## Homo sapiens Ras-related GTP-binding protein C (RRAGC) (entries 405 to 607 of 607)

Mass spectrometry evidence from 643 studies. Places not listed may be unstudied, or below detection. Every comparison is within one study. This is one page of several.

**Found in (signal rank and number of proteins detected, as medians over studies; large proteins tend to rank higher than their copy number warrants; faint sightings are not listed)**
* ME-1 cells [#3800 of 5800 (1 study)]
* choroid plexus organoids [#4000 of 6300 (1 study)]
* NCI-H292 cells [#3900 of 6000 (1 study)]
* adrenal gland [#4200 of 6900 (2 studies, 4100 to 4300)]
* prostate cancer organoids [#4300 of 7100 (1 study)]
* SNU-C5 cells (Homo sapiens with Escherichia coli) [#4900 of 9100 (1 study)]
* KYSE-270 cells [#4600 of 8300 (1 study)]
* cultured breast cell line [#4300 of 6900 (1 study)]
* EBC-1 cells [#4400 of 7100 (1 study)]
* PLB-985 cells [#4000 of 5900 (1 study)]
* NB1 cells [#4800 of 8300 (2 studies, 3000 to 6600)]
* Huh7 cells (Homo sapiens with MERS coronavirus) [#4400 of 6900 (1 study)]
* NCI-H2030 cells [#4200 of 6200 (1 study)]
* NB4 cells [#4100 of 6000 (1 study)]
* HFFF-TERT fibroblasts (Homo sapiens with human cytomegalovirus) [#4500 of 7300 (1 study)]
* SNU-C5 cells [#4700 of 8000 (1 study)]
* KG-1a cells [#4100 of 6000 (1 study)]
* HaCaT cells (Homo sapiens with Human alphaherpesvirus 1) [#4000 of 5800 (1 study)]
* JJN-3 cells [#4900 of 8400 (1 study)]
* OCI-AML2 cells [#4200 of 6100 (1 study)]
* THP-1 macrophages (Homo sapiens with Vaccinia virus) [#4600 of 7200 (1 study)]
* HMC3 cells [#4800 of 8100 (2 studies, 4500 to 5200)]
* SW1990 cells [#4500 of 7000 (1 study)]
* HEK293 Flp-In cells [#5000 of 8400 (1 study)]
* KCNR cells [#5100 of 8700 (1 study)]
* iPS cells [#4700 of 7100 (2 studies, 2900 to 6400)]
* Mast97 cells [#5200 of 8700 (1 study)]
* cancer cell lines [#4500 of 6600 (1 study)]
* MAST109 cells [#5300 of 8700 (1 study)]
* transplanted colon organoids [#4600 of 6700 (1 study)]
* 1321N1 cells [#5900 of 11000 (1 study)]
* HT-29 cells [#5300 of 8600 (2 studies, 4700 to 5800)]
* 293T cells [#5000 of 7600 (1 study)]
* 293T cells (Homo sapiens with Severe acute respiratory syndrome coronavirus 2) [#5100 of 7600 (1 study)]
* embryoid bodies [#5000 of 7200 (1 study)]
* renal proximal tubular epithelial cells [#5100 of 7500 (1 study)]
* LS180 cells [#6200 of 11000 (1 study)]
* renal proximal tubular epithelial cells (Homo sapiens with BK polyomavirus) [#5200 of 7500 (1 study)]
* T-REx-293 cells [#5800 of 8900 (1 study)]
* glioblastoma cells [#5900 of 8700 (2 studies, 4800 to 6900)]

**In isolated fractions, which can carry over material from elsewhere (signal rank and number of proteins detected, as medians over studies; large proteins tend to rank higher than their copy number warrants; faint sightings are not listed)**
* A549 cells, late endosomes (Homo sapiens with Influenza A virus) [#570 of 7200 (1 study)]
* HEK293T cells, lysosomes [#470 of 2700 (1 study)]
* retinal pigment epithelium, mitochondria-enriched fraction [#590 of 4100 (1 study)]
* spinal cord, synaptoneurosomes [#860 of 5500 (1 study)]
* engineered vascular tissue, ECM-enriched extract (guanidine) [#1300 of 7800 (1 study)]
* NB-EBC1 cells, plasma membrane [#1100 of 5000 (1 study)]
* HEK293F cells, cytoplasm [#1200 of 5700 (1 study)]
* K562 cells, lysosomes [#1100 of 3700 (1 study)]
* fibroblasts, cytosol (Homo sapiens with Murine respirovirus) [#1500 of 5900 (1 study)]
* engineered vascular tissue, soluble extract [#1700 of 8100 (1 study)]
* fibroblasts, cytosol [#1500 of 6100 (1 study)]
* IMR-5 cells, plasma membrane [#1300 of 4500 (1 study)]
* HBEC34-KT cells, culture medium [#1400 of 5000 (1 study)]
* A549 cells, early endosomes (Homo sapiens with Influenza A virus) [#2100 of 7400 (1 study)]

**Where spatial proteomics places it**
* cytoplasm [MRC-5 cells, fibroblasts]
* cytosol [NCI-H2009 cells, A549 cells]

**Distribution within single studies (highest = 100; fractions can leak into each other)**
* BT-549 cells 100, HCC1187 cells 83, HCC1569 cells 69, HCC70 cells 67, down to LCC2 cells 39
* BT-549 cells 100, HCC2157 cells 74, MDA-MB-231 cells 73, MDA-MB-468 cells 71, down to HCC1937 cells 46
* Kupffer cells 100, hepatic stellate cells 85, liver sinusoidal endothelial cells 44, hepatocytes 13
* foreskin fibroblasts 100, induced pluripotent stem cells 33, embryoid bodies 30
* RKO cells 100, induced pluripotent stem cells 32, HT-29 cells 22
* foreskin fibroblasts 100, embryoid bodies 62, embryonic stem cells 55
* U-937 cells 100, UT-7 cells 73, SET-2 cells 67, HL-60 cells 61, down to OCI-AML2 cells 28
* SK-MEL-3 cells 100, SK-MEL-1 cells 60, G-361 cells 54, SH-4 cells 52, down to RPMI-7951 cells 37
* COG-LL-355h cells 100, COG-LL-394h cells 90, TALL-104 cells 70, MHH-CALL-4 cells 64, down to NALL-1 cells 35
* COR-L24 cells 100, SU.86.86 cells 27, TT cells 25, KYSE-270 cells 13
* HLF cells 100, HuH-6 cells 98, SNU-387 cells 89, PLC/PRF/5 cells 79, down to HepG2 cells 31
* PANC-1 cells 100, MIA PaCa-2 cells 60, HPAC cells 40, AsPC-1 cells 38, down to Panc 10.05 cells 17
* GAMG cells 100, Jurkat cells 64, U2OS cells 52, RKO cells 49, down to A549 cells 14
* HLF cells 100, Huh-6 cells 99, SNU-387 cells 88, PLC/PRF/5 cells 80, down to HepG2 cells 31
* JHOC-5 cells 100, CaOV3 cells 88, KURAMOCHI cells 71, SK-OV-3 cells 59, down to ES-2 cells 30
* fractions of HEK293T cells: microsomes 100, whole 69, REEP5-positive ER membrane vesicles 42

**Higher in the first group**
* primary human coronary artery endothelial cells cultured for 7 days; 1% O2 vs 20% O2 for 7 days: 2.3× (n=5)
* 10-week cortical organoids differentiated from human induced pluripotent stem cells vs human induced pluripotent stem cells (UCLiOO017-A-1 line); cortical organoids (IDMA medium) vs undifferentiated iPSCs: 4.6× (n=3)
* 10-week cortical organoids differentiated from human induced pluripotent stem cells vs human induced pluripotent stem cells (UCLiOO017-A-1 line); cortical organoids (BrainPhys medium) vs undifferentiated iPSCs: 5.6× (n=3)
* cultured human cells (FamC set); Torin plus ATR inhibitor vs Torin alone: 1.4× (n=4)
* cultured human cells (FamB set); Torin plus ATR inhibitor vs Torin alone: 1.7× (n=4)
* human neocortex-derived neuroepithelial stem cell cultures; 30 days of differentiation vs undifferentiated stem cells: 1.9× (n=3)
* human neocortex-derived neuroepithelial stem cell cultures; 60 days of differentiation vs undifferentiated stem cells: 2.6× (n=3)
* human neocortex-derived neuroepithelial stem cell cultures; 90 days of differentiation vs undifferentiated stem cells: 3.4× (n=3)
* human neocortex-derived neuroepithelial stem cell cultures; 120 days of differentiation vs undifferentiated stem cells: 1.8× (n=2)
* embryoid bodies differentiated from human HS980 embryonic stem cells vs human HS980 embryonic stem cells; embryoid body differentiation vs undifferentiated stem cells: 1.4× (n=3)
* human Hap1 cells; chloroquine vs untreated, both DDI2 knockout: 1.3× (n=2)
* human HCC827 lung adenocarcinoma cells; gefitinib-resistant HCC827/GR vs parental HCC827: 2.4× (n=3)
* human HEK293T cells; MG132 vs DMSO in cysteine-free medium: 2.7× (n=4)
* human induced pluripotent stem cells undergoing hepatogenic differentiation; day 12 of HC3X differentiation vs day 0 undifferentiated: 3× (n=4)
* 3D spheroids of primary human hepatocytes; serum-free substitute vs fetal bovine serum at seeding, 1 week culture: 1.8× (n=4)
* human HMC3 microglial cells; Torin2 (24 h) vs DMSO: 1.7× (n=3)
* human HT29 colorectal cancer cells; PHD2 and GSTP1 double knockout vs control: 1.8× (n=3)
* human Huh7 hepatoma cells; MERS-CoV infection (24 h) vs mock: 1.5× (n=3)
* NP-40-insoluble fraction of human IMR90 lung fibroblasts; replicative senescent vs proliferative, both ATP-supplemented: 1.6× (n=4)
* proliferative early-passage human IMR90 lung fibroblasts; serum starvation (0.01% FBS, 1 day) vs complete medium: 1.5× (n=3)
* human hiPSC-derived Ngn2-induced neurons vs human hiPSCs; Ngn2-induced neurons (18 days) vs hiPSCs: 5.8× (n=2)
* H9 human embryonic stem cells differentiating into induced neurons by NGN2 induction; day 4 vs day 0 of neuronal differentiation: 1.6× (n=2)
* H9 human embryonic stem cells differentiating into induced neurons by NGN2 induction; day 6 vs day 0 of neuronal differentiation: 1.6× (n=2)
* H9 human embryonic stem cells differentiating into induced neurons by NGN2 induction; day 8 vs day 0 of neuronal differentiation: 1.6× (n=2)
* H9 human embryonic stem cells differentiating into induced neurons by NGN2 induction; day 10 vs day 0 of neuronal differentiation: 1.6× (n=2)
* H9 human embryonic stem cells differentiating into induced neurons by NGN2 induction; day 12 vs day 0 of neuronal differentiation: 1.6× (n=2)
* human iPSC-derived cells carrying doxycycline-inducible NGN2, cultured feeder-free; day 7 of neuronal induction vs undifferentiated iPSCs: 3× (n=3)
* human iPSC-derived cells carrying doxycycline-inducible NGN2, cultured feeder-free; day 14 of neuronal induction vs undifferentiated iPSCs: 3.8× (n=3)
* human iPSC-derived cardiomyocytes; day 60 vs day 5 of maturation, cTnC D65A mutant: 2× (n=3)
* human induced pluripotent stem cells differentiated into keratinocytes in culture; day 17 of differentiation vs day 0: 2.5× (n=5)
* human Ff-I01 iPSCs differentiated into hepatocyte-like cells in 2D culture; day 7 of differentiation vs day 0 iPSCs: 1.4× (n=3)
* human Ff-I01 iPSCs differentiated into hepatocyte-like cells in 2D culture; day 9 of differentiation vs day 0 iPSCs: 1.5× (n=3)
* human Ff-I01 iPSCs differentiated into hepatocyte-like cells in 2D culture; day 11 of differentiation vs day 0 iPSCs: 1.5× (n=3)
* human Ff-I01 iPSCs differentiated into hepatocyte-like cells in 2D culture; day 13 of differentiation vs day 0 iPSCs: 2.1× (n=3); this study has 2 more such comparisons
* lysosomes isolated by Lyso-IP from human K562 CRISPRi cells (total lysosomal extract); MYLIP knockdown vs non-targeting control: 1.8× (n=3)
* iPSC-derived kidney organoids at day 25 of differentiation; hypoxia (1% O2, 48 h) then 5-day normoxic recovery vs normoxia at day 25: 1.6× (n=4)
* immortalized human KM155C25 skeletal muscle satellite cells; differentiation day 1 (24 h) vs proliferating myoblasts (day -1): 1.4× (n=3)
* formalin-fixed paraffin-embedded liver tissue from patients with hepatocellular carcinoma; lymphocyte-rich hepatocellular carcinoma vs adjacent normal tissue: 1.5× (n=13)
* human LUHMES cells differentiated towards neurons in culture; day 15 of differentiation vs day 0, wild type: 2.1× (n=3)
* monocyte-derived myeloid cells from healthy human blood donors vs monocytes from healthy human blood donors; M1 macrophages vs monocytes: 2.1× (n=3)
* human MCF10A cells; TGF-β1 (10 days) vs untreated: 1.8× (n=2)
* human MCF7 breast cancer cells; STARD7 shRNA knockdown vs control shRNA: 1.5× (n=3)
* human MDA-MB-231 breast cancer cells; palbociclib (7 days) vs DMSO, in serum-containing medium: 1.7× (n=2)
* human MDA-MB-231 breast cancer cells; palbociclib (7 days) vs DMSO, serum-free medium for the last 24 h: 1.7× (n=3)
* human MDA-MB-231 triple-negative breast cancer cells; radioresistant vs parental (radiosensitive): 1.8× (n=3)
* human NCI-H1944 lung adenocarcinoma cells; IFN-γ (48 h) vs no IFN-γ, both with PTP4A1 siRNA: 1.3× (n=3)
* human high-grade serous ovarian cancer cells; BCL2 inhibitor (72 h) vs DMSO: 1.7× (n=3)
* human PANC-1 pancreatic cancer cells; RMC-7977 (168 h) vs DMSO: 1.7× (n=3)
* human PaTu-8902 pancreatic cancer cells; 5 uM brequinar (7 days) vs DMSO: 1.3× (n=3)
* laser-microdissected cells from formalin-fixed prostate tissue of a patient with signet ring cell carcinoma; signet ring carcinoma cells vs non-cancerous epithelial cells: 5× (n=3)
* human ReNcell neural stem cells differentiated into neurons; day 8 vs day 0 of neuronal induction, 2D culture: 1.4× (n=2)
* human ReNcell neural stem cells differentiated into neurons; day 18 vs day 0 of neuronal induction, 2D culture: 1.4× (n=2)
* human ReNcell neural stem cells differentiated into neurons; day 3 vs day 0 of neuronal induction, 3D culture: 1.5× (n=2)
* human ReNcell neural stem cells differentiated into neurons; day 8 vs day 0 of neuronal induction, 3D culture: 1.7× (n=2)
* human ReNcell neural stem cells differentiated into neurons; day 18 vs day 0 of neuronal induction, 3D culture: 2.2× (n=2)
* in vitro differentiated human SGBS adipocytes; 10 µM TBBPA vs DMSO (8 days): 1.8× (n=4)
* in vitro differentiated human SGBS adipocytes; 10 µM TCBPA vs DMSO (8 days): 1.5× (n=4)
* human SH-SY5Y neuroblastoma cells; differentiated vs undifferentiated, wild type: 1.9× (n=3)
* human SH-SY5Y neuroblastoma cells; differentiation for 10 days vs undifferentiated, wild type: 1.7× (n=3)
* full-thickness skin biopsies from leg wounds of healthy older adults; 2 days after wounding vs 1 day after wounding: 1.4× (n=14)
* full-thickness skin biopsies from leg wounds of healthy older adults; 7 days after wounding vs 1 day after wounding: 1.4× (n=14)
* PMA-differentiated human THP-1 macrophages; MVA infection (12 h) vs mock-infected (12 h): 1.3× (n=2)
* PMA-differentiated human THP-1 macrophages vs human THP-1 cells; PMA-differentiated M0 macrophages vs undifferentiated THP-1 monocytes: 2.8× (n=3)
* human WI-38 fibroblast cells; aging vs control: 1.7×

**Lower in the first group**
* primary human brain astrocytes cultured from healthy cortical tissue; HIV-1 and SARS-CoV-2 co-infection vs mock: 1.3× (n=3)
* primary B cells isolated from human peripheral blood and cultured; EBV infection (2 days) vs uninfected: 1.5× (n=3)
* primary B cells isolated from human peripheral blood and cultured; EBV infection (4 days) vs uninfected: 4.2× (n=3)
* primary B cells isolated from human peripheral blood and cultured; EBV infection (7 days) vs uninfected: 4.6× (n=3)
* primary B cells isolated from human peripheral blood and cultured; EBV infection (14 days) vs uninfected: 4.3× (n=3)
* primary B cells isolated from human peripheral blood and cultured; EBV infection (28 days) vs uninfected: 4× (n=3)
* chromatin fraction of human BLaER1 cells; 24 h after induction vs uninduced, both DMSO vehicle: 2.1× (n=3)
* surgically resected breast tissue from patients with triple-negative breast cancer; triple-negative breast tumor vs matched adjacent non-tumor tissue: 1.7× (n=9)
* human Calu-3 lung adenocarcinoma cells; ancestral SARS-CoV-2 (7 days) vs UV-inactivated ancestral virus: 1.3× (n=3)
* brain microvessels isolated from post-mortem human cortex; development group (neonates and infants) vs children and adults: 3× (n=10)
* lysosomes purified from human HEK293T cells; LYSET knockout vs wild type: 2.6× (n=3)
* human induced pluripotent stem cells 201B7 vs human dermal fibroblasts HDF1388 in culture; iPSC 201B7 vs parental dermal fibroblasts: 13× (n=3)
* human K029A melanoma cells; chronic BRAF-inhibitor resistant vs parental, both DMSO-treated: 2.6× (n=3)
* lysosomes isolated by Lyso-IP from human K562 CRISPRi cells (total lysosomal extract); ATP6V1E1 knockdown vs non-targeting control: 2.2× (n=3)
* human LNCaP prostate cancer cells vs human RWPE-1 benign prostate epithelial cells; LNCaP prostate cancer cells vs benign RWPE-1 cells, both in MEM: 1.7× (n=3)
* monocyte-derived myeloid cells from healthy human blood donors; CAF-induced MDSC vs immature dendritic cells: 1.5× (n=3)
* single human PC3 prostate cancer cells; cisplatin-induced drug-resistant cells vs parental: 2× (n=72)
* human induced pluripotent stem cell-derived retinal pigment epithelium monolayers; 48 h after enzymatic dissociation vs undissociated monolayer: 1.5× (n=3)
* human pluripotent stem cells differentiating into cerebral organoids; 4 days vs 0 min of differentiation: 1.3× (n=4)
* in vitro stimulated primary human T cells; chronic vs acute stimulation at day 8: 3.3× (n=3)
* chromatin fraction of human U2OS cells; H2O2 (20 min) vs untreated: 1.5× (n=4)
* chromatin fraction of human U2OS cells; H2O2 (60 min) vs untreated: 1.6× (n=4)
* tissue-engineered human veins; reconditioning with whole blood vs decellularized: 1.6× (n=15)
* human WI-38 fibroblasts made senescent by etoposide treatment; RAD23B siRNA vs non-targeting control siRNA, in etoposide-induced senescent cells: 1.3× (n=4)

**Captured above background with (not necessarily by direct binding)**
* lysosome immunoprecipitates (LysoIP, HA-tagged) from patient-derived glioblastoma stem-like cells vs FLAG-tag control immunoprecipitates from patient-derived glioblastoma stem-like cells; HA lysosome IP vs FLAG control IP, both DMSO-treated: quantified only in HA DMSO (n=4)
* lysosome immunoprecipitates (LysoIP, HA-tagged) from patient-derived glioblastoma stem-like cells vs FLAG-tag control immunoprecipitates from patient-derived glioblastoma stem-like cells; HA lysosome IP vs FLAG control IP, both mepazine-treated: quantified only in HA mepazine (n=4)
* streptavidin pull-downs of biotinylated proteins from human Flp-In T-REx 293 cells expressing TurboID fusions; TurboID-TMEM192 vs cytosolic TurboID-NES, both after starvation and replenishment: 72× (n=3)
* lysosome immunoprecipitations from human 293T cells expressing tagged TMEM192; TMEM192-3xHA vs TMEM192-2xFLAG IP, in TECPR2 mutant cells: 170× (n=4)
* streptavidin pull-downs of APEX2-biotinylated proteins from human HEK293T cells; lysosomal APEX2 (LAMP1) vs cytosolic APEX2 (NES): 24× (n=3)
* streptavidin pull-downs of APEX2-biotinylated proteins from human HEK293T cells; late endosome/lysosome APEX2 (LAMTOR1) vs cytosolic APEX2 (NES): 13× (n=3)
* primary high-grade serous ovarian cancer cells derived from patient ascites and cultured ex vivo; 3D spheres enriched for cancer stem cells vs adherent 2D culture: 2× (n=10)

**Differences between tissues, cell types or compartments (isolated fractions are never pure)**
* Homo sapiens A549 cells; late vs early endosomes, infected without amphotericin B: 5.7× higher (n=3)
* Homo sapiens; primary adipocytes vs stromal vascular fraction: 1.7× higher (n=7)
* Homo sapiens CD4+ T cells; nucleus vs cytosol, resting cells: 1.7× lower (n=3)
* Homo sapiens CD4+ T cells; membrane/organelle fraction vs cytosol, resting cells: 1.5× lower (n=3)
* laser-microdissected epithelial cells from human fallopian tube lesions and high-grade serous carcinoma; FOXJ1-positive vs FOXJ1-negative epithelium: 1.9× higher (n=25)
* Homo sapiens; fibroblasts vs iPSCs: 3× higher (n=3)
* Homo sapiens; foreskin fibroblasts vs H9 embryonic stem cells: 1.8× higher (n=3)
* Homo sapiens HEK293F cells; nuclear fraction vs cytoplasmic fraction: 3× lower (n=4)
* Homo sapiens; hepatic stellate cells vs hepatocytes: 6.9× higher (n=3)
* Homo sapiens; HepG2 cells vs PH5CH hepatocytes: 1.8× lower (n=3)
* Homo sapiens; KURAMOCHI vs NIHOVCAR3 cells: 1.6× higher (n=6)
* Homo sapiens; liver sinusoidal endothelial cells vs hepatocytes: 2.9× higher (n=3)
* Homo sapiens; RKO cells vs iPSCs: 3.1× higher (n=3)

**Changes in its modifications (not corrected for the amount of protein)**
* S15 phosphorylation (Q9HB90): human Jurkat T cells; activation for 6 h vs unstimulated: 3.3× lower (n=3)
* S15 phosphorylation (Q9HB90): human RPE1 epithelial cells; DYRK1B-SFB overexpression (doxycycline, 36 h) vs DYRK1B control line: 1.8× higher (n=2)
* S15 phosphorylation (Q9HB90): human RPE-1 retinal pigment epithelial cells; DYRK1A(WT)-SFB overexpression vs parental: 1.4× higher (n=4)
* S15 phosphorylation (Q9HB90): human RPE-1 retinal pigment epithelial cells; kinase-dead DYRK1A(K188R)-SFB vs wild-type DYRK1A-SFB overexpression: 1.5× lower (n=4)
* S15 phosphorylation (Q9HB90): human skin-derived mast cells cultured from skin; SCF (8 min) vs untreated: 2.3× higher (n=3)
* S15 phosphorylation (Q9HB90): human pluripotent stem cells differentiating into cerebral organoids; 4 days vs 0 min of differentiation: 1.5× lower (n=4)
* S15 phosphorylation (Q9HB90): human T24 bladder cancer cells; hypoxia and glucose deprivation vs normoxia and glucose-replete: 1.8× lower (n=3)
* S2 phosphorylation (Q9HB90): human BT-474 cells; 10% serum (10 min) vs untreated: 25× lower (n=4)
* S2 phosphorylation (Q9HB90): human HepG2 cells; 10% serum (10 min) vs untreated: 120× lower (n=4)
* S2 phosphorylation (Q9HB90): human Jurkat T cells; activation for 18 h vs unstimulated: 2.5× higher (n=3)
* S2 phosphorylation (Q9HB90): human ML-1 cells; 10% serum (10 min) vs untreated: 18× lower (n=4)
* S382 and/or S385 phosphorylation (Q9HB90): human Jurkat T cells; activation for 18 h vs unstimulated: 2.9× lower (n=3)
* S385 phosphorylation (Q9HB90): mononuclear cells from acute myeloid leukemia patient blood, snap-frozen; overnight delay vs direct processing, both snap-frozen: 7.1× higher (n=2)
* S95 phosphorylation (Q9HB90): human pancreatic ductal adenocarcinoma cells; copanlisib plus subasumstat (24 h) vs vehicle control (24 h): 1.5× higher (n=3)
* S95 phosphorylation (Q9HB90): human RPE-1 retinal pigment epithelial cells; kinase-dead DYRK1A(K188R)-SFB vs wild-type DYRK1A-SFB overexpression: 1.5× lower (n=4)
* S95 phosphorylation (Q9HB90): human pluripotent stem cells differentiating into cerebral organoids; 4 days vs 0 min of differentiation: 2.1× lower (n=4)
* S95 phosphorylation (Q9HB90): human pluripotent stem cells differentiating into cerebral organoids; 8 days vs 0 min of differentiation: 1.6× lower (n=4)
* T394 phosphorylation (Q9HB90): human RPE-1 retinal pigment epithelial cells; DYRK1A(WT)-SFB overexpression vs parental: 3.2× higher (n=4)
* T394 phosphorylation (Q9HB90): human RPE-1 retinal pigment epithelial cells; kinase-dead DYRK1A(K188R)-SFB vs wild-type DYRK1A-SFB overexpression: 2.6× lower (n=4)
* T96 phosphorylation (Q9HB90): human RPE-1 retinal pigment epithelial cells; DYRK1A(WT)-SFB overexpression vs parental: 1.6× higher (n=4)
* T96 phosphorylation (Q9HB90): human RPE-1 retinal pigment epithelial cells; kinase-dead DYRK1A(K188R)-SFB vs wild-type DYRK1A-SFB overexpression: 1.8× lower (n=4)
* T96 phosphorylation (Q9HB90): differentiated human SGBS adipocytes at day 12; 2 µM rosiglitazone vs solvent control: 4.5× higher (n=4)
* T96 phosphorylation (Q9HB90): differentiated human SGBS adipocytes at day 12 vs human SGBS preadipocytes; differentiated adipocytes (solvent) vs preadipocytes: 13× lower (n=4)